## Culture medium of human BT-474 breast cancer cells after 200 nM GSK2194069 versus vehicle

GSK2194069 is a selective inhibitor of fatty acid synthase (FASN). FASN builds palmitate from acetyl-CoA and malonyl-CoA and is often highly active in cancer cells. BT-474 human breast cancer cells were treated with 200 nM of the drug or with DMSO vehicle for 24 h. The spent RPMI-1640 medium was then analysed by targeted negative-mode LC-MS/MS.

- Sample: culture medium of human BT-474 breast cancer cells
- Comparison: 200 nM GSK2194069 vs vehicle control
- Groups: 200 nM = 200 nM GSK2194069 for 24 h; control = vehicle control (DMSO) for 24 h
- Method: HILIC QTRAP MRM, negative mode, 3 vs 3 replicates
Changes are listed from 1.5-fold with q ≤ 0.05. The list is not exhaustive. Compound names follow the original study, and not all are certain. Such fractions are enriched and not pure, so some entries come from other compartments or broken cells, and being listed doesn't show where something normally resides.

Of 52 compounds compared, none was higher and 2 lower in “200 nM” than in “control”.

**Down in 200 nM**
- Pyruvic acid [1.9-fold, 3/3 agree]
- Butyric acid [1.7-fold, 3/3 agree]

Pyruvic and butyric acid were both lower in medium from treated cells. Lower drug doses show a smaller version of the same shift, and higher doses a larger one.